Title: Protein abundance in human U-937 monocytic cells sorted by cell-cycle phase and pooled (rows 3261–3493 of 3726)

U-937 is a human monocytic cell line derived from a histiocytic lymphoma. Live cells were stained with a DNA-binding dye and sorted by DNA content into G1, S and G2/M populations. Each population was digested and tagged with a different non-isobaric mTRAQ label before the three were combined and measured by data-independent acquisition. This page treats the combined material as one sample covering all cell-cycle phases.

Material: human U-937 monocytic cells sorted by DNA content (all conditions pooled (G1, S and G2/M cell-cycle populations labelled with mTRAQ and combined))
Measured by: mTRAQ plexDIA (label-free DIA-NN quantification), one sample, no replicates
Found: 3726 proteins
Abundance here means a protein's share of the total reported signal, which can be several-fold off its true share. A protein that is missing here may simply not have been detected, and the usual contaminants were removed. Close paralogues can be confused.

Ras-related protein Rab-31 (RAB31): 14 ppm; Serine palmitoyltransferase 2 (SPTLC2): 14 ppm; E3 ubiquitin-protein ligase TRIM56 (TRIM56): 14 ppm; Serine/threonine-protein phosphatase 4 regulatory subunit 1 (PPP4R1): 14 ppm; Prolyl endopeptidase-like (PREPL): 14 ppm; Dual specificity protein kinase CLK3 (CLK3): 14 ppm; Protein tyrosine phosphatase type IVA 2 (PTP4A2/PTP4A1): 14 ppm; B-cell CLL/lymphoma 7 protein family member B (BCL7B): 14 ppm; Transmembrane emp24 domain-containing protein 2 (TMED2): 14 ppm; LEM domain-containing protein 2 (LEMD2): 14 ppm.
Cullin-1 (CUL1): 14 ppm; Evolutionarily conserved signaling intermediate in Toll pathway, mitochondrial (ECSIT): 14 ppm; Pleckstrin homology domain-containing family A member 2 (PLEKHA2): 14 ppm; Centrosomal protein of 55 kDa (CEP55): 14 ppm; Pre-mRNA-splicing factor 38A (PRPF38A): 14 ppm; FAD-dependent oxidoreductase domain-containing protein 1 (FOXRED1): 14 ppm; AP-3 complex subunit sigma-1 (AP3S1): 14 ppm; Poly(A) RNA polymerase, mitochondrial (MTPAP): 14 ppm; Cilia- and flagella-associated protein 298 (CFAP298): 14 ppm; Metaxin-1 (MTX1): 14 ppm.
Nesprin-1 (SYNE1): 14 ppm; Charged multivesicular body protein 1a (CHMP1A): 14 ppm; Signal transducer and activator of transcription 5A (STAT5A/STAT5B): 14 ppm; Biogenesis of lysosome-related organelles complex 1 subunit 3 (BLOC1S3): 14 ppm; Inhibitor of nuclear factor kappa-B kinase subunit beta (IKBKB): 14 ppm; Protein FAM76B (FAM76B): 14 ppm; Ribonuclease P protein subunit p29 (POP4): 14 ppm; Protein HTATIP2 (HTATIP2): 14 ppm; 2-hydroxyacyl-CoA lyase 2 (ILVBL): 14 ppm; N(6)-adenosine-methyltransferase catalytic subunit METTL3 (METTL3): 14 ppm.
Glycerol-3-phosphate dehydrogenase 1-like protein (GPD1L): 13 ppm; Adenosine 3'-phospho 5'-phosphosulfate transporter 1 (SLC35B2): 13 ppm; DDB1- and CUL4-associated factor 8 (DCAF8): 13 ppm; STING ER exit protein (STEEP1): 13 ppm; Protein Mis18-alpha (MIS18A): 13 ppm; Vacuolar protein sorting-associated protein 52 homolog (VPS52): 13 ppm; Mitochondrial intermembrane space import and assembly protein 40 (CHCHD4): 13 ppm; SHC SH2 domain-binding protein 1 (SHCBP1): 13 ppm; Glycerol kinase (GK): 13 ppm; Carboxypeptidase Q (CPQ): 13 ppm.
Fructose-2,6-bisphosphatase TIGAR (TIGAR): 13 ppm; Cleavage stimulation factor subunit 2 tau variant (CSTF2T): 13 ppm; Metalloproteinase inhibitor 1 (TIMP1): 13 ppm; Golgin subfamily A member 5 (GOLGA5): 13 ppm; NudC domain-containing protein 3 (NUDCD3): 13 ppm; RNA-binding protein 4B (RBM4B): 13 ppm; Suppressor of IKBKE 1 (SIKE1): 13 ppm; Large ribosomal subunit protein uL3m (MRPL3): 13 ppm; Phosphatidylinositol 5-phosphate 4-kinase type-2 alpha (PIP4K2A): 13 ppm; Thymidylate kinase (DTYMK): 13 ppm.
Serine/threonine-protein kinase PAK 1 (PAK1): 13 ppm; Large ribosomal subunit protein bL33m (MRPL33): 13 ppm; Acyl-coenzyme A diphosphatase NUDT19 (NUDT19): 13 ppm; Structural maintenance of chromosomes protein 5 (SMC5): 13 ppm; Centrosomal protein 43 (CEP43): 13 ppm; Uncharacterized protein C1orf122 (C1orf122): 13 ppm; Monoglyceride lipase (MGLL): 13 ppm; Protein YIPF4 (YIPF4): 13 ppm; Coiled-coil domain-containing protein 9 (CCDC9): 13 ppm; Cysteine desulfurase (NFS1): 13 ppm.
Haloacid dehalogenase-like hydrolase domain-containing 5 (HDHD5): 13 ppm; NADH dehydrogenase [ubiquinone] 1 alpha subcomplex subunit 13 (NDUFA13): 13 ppm; Large ribosomal subunit protein uL30m (MRPL30): 13 ppm; Transmembrane 9 superfamily member 4 (TM9SF4): 13 ppm; Trans-Golgi network integral membrane protein 2 (TGOLN2): 13 ppm; Phosphatidylinositol 4,5-bisphosphate 3-kinase catalytic subunit gamma isoform (PIK3CG): 13 ppm; Non-structural maintenance of chromosomes element 4 homolog A (NSMCE4A): 13 ppm; H(+)/Cl(-) exchange transporter 7 (CLCN7): 13 ppm; Dedicator of cytokinesis protein 11 (DOCK11): 13 ppm; Dihydroorotate dehydrogenase (quinone), mitochondrial (DHODH): 13 ppm.
U8 snoRNA-decapping enzyme (NUDT16): 13 ppm; UPF0449 protein C19orf25 (C19orf25): 13 ppm; Transcription factor ETV6 (ETV6): 13 ppm; Probable tRNA(His) guanylyltransferase (THG1L): 13 ppm; NADH dehydrogenase [ubiquinone] 1 alpha subcomplex subunit 12 (NDUFA12): 13 ppm; Retinal rod rhodopsin-sensitive cGMP 3',5'-cyclic phosphodiesterase subunit delta (PDE6D): 13 ppm; Syntaxin-10 (STX10): 12 ppm; Serine/threonine-protein phosphatase 2A 56 kDa regulatory subunit alpha isoform (PPP2R5A): 12 ppm; Serine/threonine-protein kinase 3 (STK3): 12 ppm; Large ribosomal subunit protein uL1m (MRPL1): 12 ppm.
AMP deaminase 2 (AMPD2): 12 ppm; Ceramide synthase 2 (CERS2): 12 ppm; Protein adenylyltransferase SelO, mitochondrial (SELENOO): 12 ppm; RWD domain-containing protein 4 (RWDD4): 12 ppm; Protein S100-A13 (S100A13): 12 ppm; F-box only protein 30 (FBXO30): 12 ppm; Nuclease EXOG, mitochondrial (EXOG): 12 ppm; Rho guanine nucleotide exchange factor 6 (ARHGEF6): 12 ppm; FLYWCH family member 2 (FLYWCH2): 12 ppm; WD repeat-containing protein 18 (WDR18): 12 ppm.
Leucine-rich repeat and WD repeat-containing protein 1 (LRWD1): 12 ppm; FERM domain-containing protein 8 (FRMD8): 12 ppm; Survival motor neuron protein (SMN1): 12 ppm; Transmembrane emp24 domain-containing protein 1 (TMED1): 12 ppm; Interleukin-1 receptor-associated kinase 3 (IRAK3): 12 ppm; Mediator of RNA polymerase II transcription subunit 24 (MED24): 12 ppm; Ubiquitin carboxyl-terminal hydrolase 3 (USP3): 12 ppm; Negative elongation factor A (NELFA): 12 ppm; Endonuclease/exonuclease/phosphatase family domain-containing protein 1 (EEPD1): 12 ppm; DNA repair protein XRCC1 (XRCC1): 12 ppm.
tRNA endonuclease ANKZF1 (ANKZF1): 12 ppm; U5 small nuclear ribonucleoprotein TSSC4 (TSSC4): 12 ppm; Dehydrogenase/reductase SDR family member 7 (DHRS7): 12 ppm; Copper homeostasis protein cutC homolog (CUTC): 12 ppm; SLC35A4 upstream open reading frame protein (SLC35A4): 12 ppm; Serine/threonine-protein phosphatase 2A 56 kDa regulatory subunit epsilon isoform (PPP2R5E): 12 ppm; Pericentrin (PCNT): 12 ppm; LysM and putative peptidoglycan-binding domain-containing protein 2 (LYSMD2): 12 ppm; Myeloid differentiation primary response protein MyD88 (MYD88): 12 ppm; Tyrosine-protein kinase Fgr (FGR): 12 ppm.
Ribosomal protein eL42-like (RPL36AL): 12 ppm; Gasdermin-D (GSDMD): 12 ppm; Guanylate kinase (GUK1): 12 ppm; Protein arginine N-methyltransferase 7 (PRMT7): 11 ppm; Glycogen synthase kinase-3 alpha (GSK3A): 11 ppm; Lariat debranching enzyme (DBR1): 11 ppm; TGF-beta receptor type-1 (TGFBR1): 11 ppm; Ethanolamine-phosphate cytidylyltransferase (PCYT2): 11 ppm; Vacuolar protein sorting-associated protein 28 homolog (VPS28): 11 ppm; Mitotic spindle assembly checkpoint protein MAD2A (MAD2L1): 11 ppm.
Protein max (MAX): 11 ppm; General transcription factor IIH subunit 2 (GTF2H2/GTF2H2C): 11 ppm; Dimethyladenosine transferase 1, mitochondrial (TFB1M): 11 ppm; ADP-ribose pyrophosphatase, mitochondrial (NUDT9): 11 ppm; NADH dehydrogenase [ubiquinone] 1 subunit C2 (NDUFC2): 11 ppm; Rho GTPase-activating protein 9 (ARHGAP9): 11 ppm; Inhibitor of growth protein 1 (ING1): 11 ppm; Sororin (CDCA5): 11 ppm; Transcriptional repressor protein YY1 (YY1): 11 ppm; ATP synthase F(0) complex subunit 8 (MT-ATP8): 11 ppm.
Lysine-specific demethylase 2A (KDM2A): 11 ppm; Syntaxin-5 (STX5): 11 ppm; Tubulin-specific chaperone C (TBCC): 11 ppm; TBC1 domain family member 10B (TBC1D10B): 11 ppm; Grancalcin (GCA): 11 ppm; RNA helicase aquarius (AQR): 11 ppm; Protein phosphatase 1F (PPM1F): 11 ppm; Vacuolar protein sorting-associated protein 11 homolog (VPS11): 11 ppm; Sentrin-specific protease 3 (SENP3): 11 ppm; Serine/threonine-protein kinase mTOR (MTOR): 11 ppm.
Nucleoporin Nup37 (NUP37): 11 ppm; tRNA (cytidine(32)/guanosine(34)-2'-O)-methyltransferase (FTSJ1): 11 ppm; Serine/threonine-protein kinase Nek7 (NEK7): 11 ppm; CCA tRNA nucleotidyltransferase 1, mitochondrial (TRNT1): 11 ppm; RNA-binding protein 6 (RBM6): 11 ppm; Ubiquitin-conjugating enzyme E2 Z (UBE2Z): 11 ppm; COMM domain-containing protein 5 (COMMD5): 11 ppm; Annexin A10 (ANXA10): 11 ppm; Protein MON2 homolog (MON2): 11 ppm; Periphilin-1 (PPHLN1): 11 ppm.
Pachytene checkpoint protein 2 homolog (TRIP13): 11 ppm; Splicing factor Cactin (CACTIN): 10 ppm; Large ribosomal subunit protein bL17m (MRPL17): 10 ppm; Leucine-rich repeat flightless-interacting protein 2 (LRRFIP2): 10 ppm; Condensin-2 complex subunit D3 (NCAPD3): 10 ppm; Lys-63-specific deubiquitinase BRCC36 (BRCC3): 10 ppm; THO complex subunit 5 (THOC5): 10 ppm; 1-phosphatidylinositol 4,5-bisphosphate phosphodiesterase gamma-1 (PLCG1): 10 ppm; Vacuolar ATPase assembly protein VMA22 (VMA22): 10 ppm; Delta-aminolevulinic acid dehydratase (ALAD): 10 ppm.
Nuclear receptor coactivator 5 (NCOA5): 10 ppm; NAD(P)H oxidoreductase RTN4IP1, mitochondrial (RTN4IP1): 10 ppm; DCN1-like protein 5 (DCUN1D5): 10 ppm; Glycogen synthase kinase-3 beta (GSK3B): 10 ppm; Nesprin-3 (SYNE3): 10 ppm; Histone-lysine N-methyltransferase NSD3 (NSD3): 10 ppm; Myosin-11 (MYH11): 10 ppm; Protein SCAF11 (SCAF11): 10 ppm; Protein kinase C and casein kinase substrate in neurons protein 3 (PACSIN3): 10 ppm; Phosphoinositide 3-kinase regulatory subunit 4 (PIK3R4): 10 ppm.
Helicase-like transcription factor (HLTF): 10 ppm; Transmembrane protein 192 (TMEM192): 9.9 ppm; Solute carrier family 2, facilitated glucose transporter member 1 (SLC2A1): 9.9 ppm; Pre-mRNA-splicing factor SYF2 (SYF2): 9.9 ppm; Uncharacterized protein C1orf50 (C1orf50): 9.9 ppm; Phosphorylase b kinase gamma catalytic chain, liver/testis isoform (PHKG2): 9.8 ppm; Long-chain fatty acid transport protein 4 (SLC27A4): 9.8 ppm; Syntaxin-8 (STX8): 9.8 ppm; CD99 antigen (CD99): 9.8 ppm; Probable ribosome biogenesis protein RLP24 (RSL24D1): 9.8 ppm.
Inhibitor of nuclear factor kappa-B kinase-interacting protein (IKBIP): 9.8 ppm; Scavenger receptor class B member 1 (SCARB1): 9.8 ppm; Zinc finger CCHC domain-containing protein 3 (ZCCHC3): 9.7 ppm; Serine/threonine-protein kinase 11-interacting protein (STK11IP): 9.7 ppm; Large ribosomal subunit protein uL10m (MRPL10): 9.6 ppm; Anaphase-promoting complex subunit 1 (ANAPC1): 9.6 ppm; E3 SUMO-protein ligase NSE2 (NSMCE2): 9.6 ppm; D-aminoacyl-tRNA deacylase 1 (DTD1): 9.6 ppm; Leucine-rich repeat-containing protein 58 (LRRC58): 9.6 ppm; Growth hormone-inducible transmembrane protein (GHITM): 9.5 ppm.
Zinc finger matrin-type protein 2 (ZMAT2): 9.5 ppm; Protein transport protein Sec24B (SEC24B): 9.5 ppm; Cohesin subunit SA-1 (STAG1): 9.4 ppm; Poliovirus receptor (PVR): 9.4 ppm; Kinesin light chain 4 (KLC4): 9.4 ppm; Ubiquitin-conjugating enzyme E2 C (UBE2C): 9.4 ppm; Leukocyte receptor cluster member 1 (LENG1): 9.4 ppm; Vacuolar protein sorting-associated protein 18 homolog (VPS18): 9.4 ppm; Ribosomal biogenesis protein LAS1L (LAS1L): 9.3 ppm; Ubiquitin carboxyl-terminal hydrolase 19 (USP19): 9.3 ppm.
Receptor-type tyrosine-protein phosphatase alpha (PTPRA): 9.3 ppm; E1A-binding protein p400 (EP400): 9.3 ppm; General transcription and DNA repair factor IIH helicase subunit XPD (ERCC2): 9.3 ppm; Tetratricopeptide repeat protein 9C (TTC9C): 9.2 ppm; Syntaxin-4 (STX4): 9.2 ppm; 5'(3')-deoxyribonucleotidase, cytosolic type (NT5C): 9.2 ppm; Myelin protein zero-like protein 1 (MPZL1): 9.1 ppm; Fidgetin-like protein 1 (FIGNL1): 9.1 ppm; Corrinoid adenosyltransferase MMAB (MMAB): 9.1 ppm; Small ribosomal subunit protein mS40 (MRPS18B): 9 ppm.
Nitric oxide-associated protein 1 (NOA1): 9 ppm; Ragulator complex protein LAMTOR3 (LAMTOR3): 8.9 ppm; Dual specificity protein phosphatase 12 (DUSP12): 8.9 ppm; Polypeptide N-acetylgalactosaminyltransferase 1 (GALNT1): 8.9 ppm; Rho guanine nucleotide exchange factor 18 (ARHGEF18): 8.9 ppm; Ubiquitin-associated protein 1 (UBAP1): 8.9 ppm; Citron Rho-interacting kinase (CIT): 8.9 ppm; Thromboxane-A synthase (TBXAS1): 8.9 ppm; Genetic suppressor element 1 (GSE1): 8.8 ppm; E3 ubiquitin-protein ligase ZFP91 (ZFP91): 8.8 ppm.
Vacuolar protein sorting-associated protein 4A (VPS4A): 8.8 ppm; Dolichyl-diphosphooligosaccharide--protein glycosyltransferase subunit DAD1 (DAD1): 8.8 ppm; Interferon-related developmental regulator 2 (IFRD2): 8.8 ppm; Annexin A8 (ANXA8/ANXA8L1): 8.7 ppm; RNA-binding protein 5 (RBM5): 8.7 ppm; Histone RNA hairpin-binding protein (SLBP): 8.7 ppm; Protein phosphatase 1 regulatory subunit 14B (PPP1R14B): 8.7 ppm; Transcription initiation factor IIB (GTF2B): 8.7 ppm; WASH complex subunit 3 (WASHC3): 8.7 ppm; Adenylate kinase 4, mitochondrial (AK4): 8.6 ppm.
Serine protease HTRA2, mitochondrial (HTRA2): 8.5 ppm; Sterile alpha motif domain-containing protein 1 (SAMD1): 8.5 ppm; Polyamine-modulated factor 1 (PMF1): 8.5 ppm.